## NCU03605 Amidohydrolase, Neurospora crassa

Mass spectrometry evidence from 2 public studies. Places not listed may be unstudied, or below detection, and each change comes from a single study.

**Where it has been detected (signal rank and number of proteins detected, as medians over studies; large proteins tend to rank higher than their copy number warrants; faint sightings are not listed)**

* mycelium  #2000 of 3600 (1 study)
* conidia  #2100 of 3600 (1 study)
* cultured cells  #2300 of 3600 (1 study)